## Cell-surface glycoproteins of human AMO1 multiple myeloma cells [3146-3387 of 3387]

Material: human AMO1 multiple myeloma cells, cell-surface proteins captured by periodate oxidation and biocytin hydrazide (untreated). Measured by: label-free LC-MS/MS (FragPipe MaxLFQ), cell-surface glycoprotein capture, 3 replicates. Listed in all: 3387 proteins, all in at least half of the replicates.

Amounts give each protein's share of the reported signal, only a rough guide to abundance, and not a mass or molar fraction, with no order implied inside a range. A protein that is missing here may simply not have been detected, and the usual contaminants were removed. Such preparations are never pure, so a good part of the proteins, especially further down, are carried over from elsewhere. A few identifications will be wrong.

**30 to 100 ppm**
gene name	protein id	protein	annotated in
ACADS	P16219	Short-chain specific acyl-CoA dehydrogenase, mitochondrial	mitochondrion
ACTR8	Q9H981	Actin-related protein 8	nucleus and chromosome
AGAP2	Q99490	Arf-GAP with GTPase, ANK repeat and PH domain-containing protein 2	cytoplasm and nucleus
ANKRD28	O15084	Serine/threonine-protein phosphatase 6 regulatory ankyrin repeat subunit A	nucleus and nucleoplasm
ANO9	A1A5B4	Anoctamin-9	cell membrane and endoplasmic reticulum
ARFGAP3	Q9NP61	ADP-ribosylation factor GTPase-activating protein 3	cytoplasm and Golgi
ARHGAP9	Q9BRR9	Rho GTPase-activating protein 9	
ARPC1B	O15143	Actin-related protein 2/3 complex subunit 1B	cytoplasm and cytoskeleton
ARPC4	P59998	Actin-related protein 2/3 complex subunit 4	cytoplasm and cytoskeleton
ATG2B	Q96BY7	Autophagy-related protein 2 homolog B	preautophagosomal structure membrane and lipid droplet
C1GALT1	Q9NS00	Glycoprotein-N-acetylgalactosamine 3-beta-galactosyltransferase 1	membrane
CARS2	Q9HA77	Probable cysteine--tRNA ligase, mitochondrial	mitochondrion
CCDC22	O60826	Coiled-coil domain-containing protein 22	endosome and cytoplasm
CCDC59	Q9P031	Thyroid transcription factor 1-associated protein 26	nucleus
CCDC93	Q567U6	Coiled-coil domain-containing protein 93	early endosome
CCNK	O75909	Cyclin-K	nucleus
COMMD1	Q8N668	COMM domain-containing protein 1	nucleus and cytoplasm
CTSA	P10619	Lysosomal protective protein	lysosome
CYFIP1	Q7L576	Cytoplasmic FMR1-interacting protein 1	cytoplasm and perinuclear region
DBN1	Q16643	Drebrin	cytoplasm and cell projection
DDX28	Q9NUL7	Probable ATP-dependent RNA helicase DDX28	nucleus and mitochondrion
DIS3L	Q8TF46	DIS3-like exonuclease 1	cytoplasm
EDC3	Q96F86	Enhancer of mRNA-decapping protein 3	cytoplasm and p-body
ENSA	O43768	Alpha-endosulfine	cytoplasm
EPS8L2	Q9H6S3	Epidermal growth factor receptor kinase substrate 8-like protein 2	cytoplasm and cell projection
EXOC6	Q8TAG9	Exocyst complex component 6	cytoplasm and perinuclear region
FN1	P02751	Fibronectin	secreted and extracellular space
GALNT3	Q14435	Polypeptide N-acetylgalactosaminyltransferase 3	Golgi
GIGYF2	Q6Y7W6	GRB10-interacting GYF protein 2	
HARS2	P49590	Histidine--tRNA ligase, mitochondrial	mitochondrion
HAUS6	Q7Z4H7	HAUS augmin-like complex subunit 6	cytoplasm and cytoskeleton
INPP4A	Q96PE3	Inositol polyphosphate-4-phosphatase type I A	early endosome membrane and recycling endosome membrane
INTS14	Q96SY0	Integrator complex subunit 14	nucleus
INTS8	Q75QN2	Integrator complex subunit 8	nucleus and chromosome
KDM4B	O94953	Lysine-specific demethylase 4B	nucleus
KDM6A	O15550	Lysine-specific demethylase 6A	nucleus
LSM8	O95777	U6 snRNA-associated Sm-like protein LSm8	nucleus
MCRS1	Q96EZ8	Microspherule protein 1	nucleus and nucleolus
MEAK7	Q6P9B6	MTOR-associated protein MEAK7	membrane and cytoplasm
MIDEAS	Q6PJG2	Mitotic deacetylase-associated SANT domain protein	nucleus
MIOS	Q9NXC5	GATOR2 complex protein MIOS	lysosome
MOB1B	Q7L9L4	MOB kinase activator 1B	cytoplasm and nucleus
MRPL51	Q4U2R6	Large ribosomal subunit protein mL51	mitochondrion
MRPL58	Q14197	Large ribosomal subunit protein mL62	mitochondrion
MTF2	Q9Y483	Metal-response element-binding transcription factor 2	nucleus
NAT1	P18440	Arylamine N-acetyltransferase 1	cytoplasm
NSUN4	Q96CB9	5-cytosine rRNA methyltransferase NSUN4	mitochondrion
NXF1	Q9UBU9	Nuclear RNA export factor 1	nucleus and nucleoplasm
OTUD4	Q01804	OTU domain-containing protein 4	cytoplasm and nucleus
PACSIN1	Q9BY11	Protein kinase C and casein kinase substrate in neurons protein 1	cytoplasm and cell projection
PDP1	Q9P0J1	[Pyruvate dehydrogenase [acetyl-transferring]]-phosphatase 1, mitochondrial	mitochondrion
PHKA1	P46020	Phosphorylase b kinase regulatory subunit alpha, skeletal muscle isoform	cell membrane
PLD3	Q8IV08	5'-3' exonuclease PLD3	endoplasmic reticulum and lysosome
PRKACB	P22694	cAMP-dependent protein kinase catalytic subunit beta	cytoplasm and cell membrane
RASSF5	Q8WWW0	Ras association domain-containing protein 5	cytoplasm and cytoskeleton
RDH11	Q8TC12	Retinol dehydrogenase 11	endoplasmic reticulum
RNASEH2C	Q8TDP1	Ribonuclease H2 subunit C	nucleus
RPF1	Q9H9Y2	Ribosome production factor 1	nucleus and nucleolus
RPS6KB1	P23443	Ribosomal protein S6 kinase beta-1	synapse and synaptosome
RSAD1	Q9HA92	Radical S-adenosyl methionine domain-containing protein 1, mitochondrial	mitochondrion
RTF2	Q9BY42	Replication termination factor 2	chromosome
SCAF8	Q9UPN6	SR-related and CTD-associated factor 8	nucleus
SEH1L	Q96EE3	Nucleoporin SEH1	chromosome and centromere
SH3GLB2	Q9NR46	Endophilin-B2	cytoplasm
SLC38A10	Q9HBR0	Solute carrier family 38 member 10	membrane
SLTM	Q9NWH9	SAFB-like transcription modulator	nucleus
SRCAP	Q6ZRS2	Helicase SRCAP	nucleus
SRR	Q9GZT4	Serine racemase	
STAM	Q92783	Signal transducing adapter molecule 1	cytoplasm and early endosome membrane
STK24	Q9Y6E0	Serine/threonine-protein kinase 24	cytoplasm and nucleus
STRAP	Q9Y3F4	Serine-threonine kinase receptor-associated protein	cytoplasm and nucleus
SURF1	Q15526	Surfeit locus protein 1	mitochondrion
TARS3	A2RTX5	Threonine--tRNA ligase 2, cytoplasmic	cytoplasm and nucleus
TEX264	Q9Y6I9	Testis-expressed protein 264	endoplasmic reticulum and cytoplasmic vesicle
THUMPD1	Q9NXG2	THUMP domain-containing protein 1	
TIMM17B	O60830	Mitochondrial import inner membrane translocase subunit Tim17-B	mitochondrion
TTF1	Q15361	Transcription termination factor 1	nucleus and nucleolus
TTI2	Q6NXR4	TELO2-interacting protein 2	
USP8	P40818	Ubiquitin carboxyl-terminal hydrolase 8	cytoplasm and nucleus
VNN1	O95497	Pantetheinase	cell membrane
WBP11	Q9Y2W2	WW domain-binding protein 11	nucleus and cytoplasm
WDR1	O75083	WD repeat-containing protein 1	cytoplasm and cytoskeleton
WDR3	Q9UNX4	WD repeat-containing protein 3	nucleus and nucleolus
WDR81	Q562E7	WD repeat-containing protein 81	early endosome membrane and late endosome membrane
XYLT2	Q9H1B5	Xylosyltransferase 2	Golgi and secreted
ZMYM4	Q5VZL5	Zinc finger MYM-type protein 4	
ZNF22	P17026	Zinc finger protein 22	nucleus
ZNHIT6	Q9NWK9	Box C/D snoRNA protein 1	

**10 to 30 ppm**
gene name	protein id	description	annotated in
ABCA1	O95477	Phospholipid-transporting ATPase ABCA1	cell membrane and endosome
ACVR2A	P27037	Activin receptor type-2A	cell membrane
ADAM15	Q13444	Disintegrin and metalloproteinase domain-containing protein 15	endomembrane system and cell junction
ADK	P55263	Adenosine kinase	nucleus and cytoplasm
AKAP1	Q92667	A-kinase anchor protein 1, mitochondrial	mitochondrion
ALDH3A2	P51648	Aldehyde dehydrogenase family 3 member A2	microsome membrane and endoplasmic reticulum
ANAPC2	Q9UJX6	Anaphase-promoting complex subunit 2	
ANAPC4	Q9UJX5	Anaphase-promoting complex subunit 4	nucleus
ANAPC5	Q9UJX4	Anaphase-promoting complex subunit 5	nucleus and cytoplasm
ANKS1A	Q92625	Ankyrin repeat and SAM domain-containing protein 1A	cytoplasm and cell projection
APBB1	O00213	Amyloid beta precursor protein binding family B member 1	cell membrane and cytoplasm
APOBEC3D	Q96AK3	DNA dC->dU-editing enzyme APOBEC-3D	cytoplasm and p-body
ATP13A3	Q9H7F0	Polyamine-transporting ATPase 13A3	recycling endosome membrane and early endosome membrane
ATP9B	O43861	Probable phospholipid-transporting ATPase IIB	Golgi
BAG1	Q99933	BAG family molecular chaperone regulator 1	nucleus and cytoplasm
BAZ1A	Q9NRL2	Bromodomain adjacent to zinc finger domain protein 1A	nucleus
BMI1	P35226	Polycomb complex protein BMI-1	nucleus and cytoplasm
C1GALT1C1	Q96EU7	C1GALT1-specific chaperone 1	membrane
CCDC134	Q9H6E4	Coiled-coil domain-containing protein 134	endoplasmic reticulum and secreted
CCDC82	Q8N4S0	Coiled-coil domain-containing protein 82	
CDC123	O75794	Translation initiation factor eIF2 assembly protein	cytoplasm
CEND1	Q8N111	Cell cycle exit and neuronal differentiation protein 1	membrane
CLCC1	Q96S66	Chloride channel CLIC-like protein 1	endoplasmic reticulum
CMAS	Q8NFW8	N-acylneuraminate cytidylyltransferase	nucleus
CMTR1	Q8N1G2	Cap-specific mRNA (nucleoside-2'-O-)-methyltransferase 1	nucleus
CPVL	Q9H3G5	Probable serine carboxypeptidase CPVL	
CRTAP	O75718	Cartilage-associated protein	secreted and extracellular space
CRYZ	Q08257	Quinone oxidoreductase	cytoplasm
CSTF2	P33240	Cleavage stimulation factor subunit 2	nucleus
DAGLB	Q8NCG7	Diacylglycerol lipase-beta	cell membrane
DNAJC1	Q96KC8	DnaJ homolog subfamily C member 1	endoplasmic reticulum and nucleus
DYM	Q7RTS9	Dymeclin	cytoplasm and Golgi
EEA1	Q15075	Early endosome antigen 1	cytoplasm and early endosome membrane
EHMT1	Q9H9B1	Histone-lysine N-methyltransferase EHMT1	nucleus and chromosome
EIF4G3	O43432	Eukaryotic translation initiation factor 4 gamma 3	
EMC10	Q5UCC4	ER membrane protein complex subunit 10	endoplasmic reticulum and secreted
EVI5L	Q96CN4	EVI5-like protein	
EYA3	Q99504	Protein phosphatase EYA3	cytoplasm and nucleus
EZH2	Q15910	Histone-lysine N-methyltransferase EZH2	nucleus
FAH	P16930	Fumarylacetoacetase	
FASTKD3	Q14CZ7	FAST kinase domain-containing protein 3, mitochondrial	mitochondrion
GIT2	Q14161	ARF GTPase-activating protein GIT2	
GLIPR2	Q9H4G4	Golgi-associated plant pathogenesis-related protein 1	Golgi
GLMN	Q92990	Glomulin	
GMIP	Q9P107	GEM-interacting protein	
GSE1	Q14687	Genetic suppressor element 1	
HCCS	P53701	Holocytochrome c-type synthase	mitochondrion and membrane
HDDC3	Q8N4P3	Guanosine-3',5'-bis(diphosphate) 3'-pyrophosphohydrolase MESH1	
HIP1	O00291	Huntingtin-interacting protein 1	cytoplasm and nucleus
HSD17B8	Q92506	(3R)-3-hydroxyacyl-CoA dehydrogenase	mitochondrion
HTRA2	O43464	Serine protease HTRA2, mitochondrial	mitochondrion and endoplasmic reticulum
IFRD1	O00458	Interferon-related developmental regulator 1	
IKBKG	Q9Y6K9	NF-kappa-B essential modulator	cytoplasm and nucleus
INPPL1	O15357	Phosphatidylinositol 3,4,5-trisphosphate 5-phosphatase 2	cytoplasm and cytosol
ISG20	Q96AZ6	Interferon-stimulated gene 20 kDa protein	nucleus and nucleolus
ITGA5	P08648	Integrin alpha-5	cell membrane and cell junction
JAK3	P52333	Tyrosine-protein kinase JAK3	endomembrane system and cytoplasm
KCMF1	Q9P0J7	E3 ubiquitin-protein ligase KCMF1	cytoplasm and late endosome
KDM5A	P29375	Lysine-specific demethylase 5A	nucleus and nucleolus
KIF11	P52732	Kinesin-like protein KIF11	cytoplasm and cytoskeleton
KIF3B	O15066	Kinesin-like protein KIF3B	cytoplasm and cytoskeleton
LDB1	Q86U70	LIM domain-binding protein 1	nucleus
LIG4	P49917	DNA ligase 4	nucleus
LNPK	Q9C0E8	Endoplasmic reticulum junction formation protein lunapark	endoplasmic reticulum
LRIF1	Q5T3J3	Ligand-dependent nuclear receptor-interacting factor 1	chromosome and nucleus
MAD2L1	Q13257	Mitotic spindle assembly checkpoint protein MAD2A	nucleus and chromosome
MARF1	Q9Y4F3	Meiosis regulator and mRNA stability factor 1	peroxisome
MARK3	P27448	MAP/microtubule affinity-regulating kinase 3	cell membrane and cell projection
MCAT	Q8IVS2	Malonyl-CoA-acyl carrier protein transacylase, mitochondrial	mitochondrion
MCM3AP	O60318	Germinal-center associated nuclear protein	nucleus and nuclear pore complex
MCTP2	Q6DN12	Multiple C2 and transmembrane domain-containing protein 2	membrane
MERTK	Q12866	Tyrosine-protein kinase Mer	cell membrane
MICU1	Q9BPX6	Calcium uptake protein 1, mitochondrial	mitochondrion
MORC3	Q14149	MORC family CW-type zinc finger protein 3	nucleus and nucleoplasm
MTERF1	Q99551	Transcription termination factor 1, mitochondrial	mitochondrion
NARS2	Q96I59	Asparaginyl-tRNA synthetase	mitochondrion
NCAPD3	P42695	Condensin-2 complex subunit D3	nucleus
NFKB2	Q00653	Nuclear factor NF-kappa-B p100 subunit	nucleus and cytoplasm
NFX1	Q12986	Transcriptional repressor NF-X1	nucleus
NMNAT1	Q9HAN9	Nicotinamide/nicotinic acid mononucleotide adenylyltransferase 1	nucleus
NUP43	Q8NFH3	Nucleoporin Nup43	chromosome and centromere
OTUD6B	Q8N6M0	Deubiquitinase OTUD6B	
PAFAH1B3	Q15102	Platelet-activating factor acetylhydrolase IB subunit alpha1	cytoplasm
PAK2	Q13177	Serine/threonine-protein kinase PAK 2	cytoplasm and nucleus
PAPOLA	P51003	Poly(A) polymerase alpha	cytoplasm and nucleus
PAPOLG	Q9BWT3	Poly(A) polymerase gamma	nucleus
PDE4DIP	Q5VU43	Myomegalin	Golgi and cytoplasm
PDK2	Q15119	[Pyruvate dehydrogenase (acetyl-transferring)] kinase isozyme 2, mitochondrial	mitochondrion
PDSS2	Q86YH6	All trans-polyprenyl-diphosphate synthase PDSS2	mitochondrion
PEBP1	P30086	Phosphatidylethanolamine-binding protein 1	cytoplasm
PEX5	P50542	Peroxisomal targeting signal 1 receptor	cytoplasm and cytosol
PGM2	Q96G03	Phosphopentomutase	cytoplasm and cytosol
PHKA2	P46019	Phosphorylase b kinase regulatory subunit alpha, liver isoform	cell membrane
PI4K2A	Q9BTU6	Phosphatidylinositol 4-kinase type 2-alpha	Golgi and membrane raft
PIGG	Q5H8A4	GPI ethanolamine phosphate transferase 2, catalytic subunit	endoplasmic reticulum
PLCL2	Q9UPR0	Inactive phospholipase C-like protein 2	cytoplasm
PLEKHA2	Q9HB19	Pleckstrin homology domain-containing family A member 2	cytoplasm and cell membrane
PLEKHO2	Q8TD55	Pleckstrin homology domain-containing family O member 2	
POLA1	P09884	DNA polymerase alpha catalytic subunit	nucleus and cytoplasm
POLR3E	Q9NVU0	DNA-directed RNA polymerase III subunit RPC5	nucleus
PPOX	P50336	Protoporphyrinogen oxidase	mitochondrion
PPP1R13L	Q8WUF5	RelA-associated inhibitor	cytoplasm and nucleus
PPP1R9B	Q96SB3	Neurabin-2	cytoplasm and cytoskeleton
PPT1	P50897	Palmitoyl-protein thioesterase 1	lysosome and secreted
PRIM1	P49642	DNA primase small subunit	
PRKD3	O94806	Serine/threonine-protein kinase D3	cytoplasm and membrane
PSMF1	Q92530	Proteasome inhibitor PI31 subunit	cytoplasm and endoplasmic reticulum
PUS7	Q96PZ0	Pseudouridylate synthase 7 homolog	nucleus
QKI	Q96PU8	KH domain-containing RNA-binding protein QKI	nucleus and cytoplasm
RABEP1	Q15276	Rab GTPase-binding effector protein 1	cytoplasm and early endosome
RBM10	P98175	RNA-binding protein 10	nucleus
RCC1	P18754	Regulator of chromosome condensation	nucleus and chromosome
RFX1	P22670	MHC class II regulatory factor RFX1	nucleus
RFXANK	O14593	DNA-binding protein RFXANK	cytoplasm and nucleus
RIPK1	Q13546	Receptor-interacting serine/threonine-protein kinase 1	cytoplasm and cell membrane
RTN4RL2	Q86UN3	Reticulon-4 receptor-like 2	cell membrane and membrane raft
RXRB	P28702	Retinoic acid receptor RXR-beta	nucleus and cytoplasm
SBNO1	A3KN83	Protein strawberry notch homolog 1	nucleus
SDHAF2	Q9NX18	Succinate dehydrogenase assembly factor 2, mitochondrial	mitochondrion
SEPHS1	P49903	Selenide, water dikinase 1	cell membrane and nucleus
SETX	Q7Z333	Probable helicase senataxin	nucleus and nucleoplasm
SGPL1	O95470	Sphingosine-1-phosphate lyase 1	endoplasmic reticulum
SLC25A25	Q6KCM7	Mitochondrial adenyl nucleotide antiporter SLC25A25	mitochondrion
SLC35A1	P78382	CMP-sialic acid transporter	Golgi
SLC4A1AP	Q9BWU0	Kanadaptin	nucleus and cytoplasm
SNX27	Q96L92	Sorting nexin-27	early endosome membrane and cytoplasm
SPAG9	O60271	C-Jun-amino-terminal kinase-interacting protein 4	cytoplasm and perinuclear region
ST3GAL5	Q9UNP4	Lactosylceramide alpha-2,3-sialyltransferase	Golgi
STX18	Q9P2W9	Syntaxin-18	endoplasmic reticulum and Golgi
STXBP1	P61764	Syntaxin-binding protein 1	cytoplasm and cytosol
TAF6	P49848	Transcription initiation factor TFIID subunit 6	nucleus
TBL1XR1	Q9BZK7	F-box-like/WD repeat-containing protein TBL1XR1	nucleus
TBP	P20226	TATA-box-binding protein	nucleus
TMEM132A	Q24JP5	Transmembrane protein 132A	Golgi and endoplasmic reticulum
TMEM245	Q9H330	Transmembrane protein 245	membrane
TMEM63C	Q9P1W3	Osmosensitive cation channel TMEM63C	endoplasmic reticulum and cell membrane
TOP3A	Q13472	DNA topoisomerase 3-alpha	mitochondrion
TP53RK	Q96S44	EKC/KEOPS complex subunit TP53RK	cytoplasm and nucleus
TRIM56	Q9BRZ2	E3 ubiquitin-protein ligase TRIM56	cytoplasm
TRIP11	Q15643	Thyroid receptor-interacting protein 11	Golgi and cytoplasm
TRMT1L	Q7Z2T5	tRNA (guanine(27)-N(2))-dimethyltransferase	nucleus and nucleolus
TUBGCP6	Q96RT7	Gamma-tubulin complex component 6	cytoplasm and cytoskeleton
TXNRD2	Q9NNW7	Thioredoxin reductase 2, mitochondrial	mitochondrion
UBASH3B	Q8TF42	Ubiquitin-associated and SH3 domain-containing protein B	cytoplasm and nucleus
UBP1	Q9NZI7	Upstream-binding protein 1	nucleus
ULK3	Q6PHR2	Serine/threonine-protein kinase ULK3	cytoplasm
USP3	Q9Y6I4	Ubiquitin carboxyl-terminal hydrolase 3	nucleus and cytoplasm
USP4	Q13107	Ubiquitin carboxyl-terminal hydrolase 4	cytoplasm and nucleus
VARS2	Q5ST30	Valine--tRNA ligase, mitochondrial	mitochondrion
VPS45	Q9NRW7	Vacuolar protein sorting-associated protein 45	Golgi and endosome membrane
XYLT1	Q86Y38	Xylosyltransferase 1	Golgi and secreted
YIPF2	Q9BWQ6	Protein YIPF2	Golgi and late endosome membrane
ZC3H14	Q6PJT7	Zinc finger CCCH domain-containing protein 14	nucleus and cytoplasm
ZNF687	Q8N1G0	Zinc finger protein 687	cytoplasm and nucleus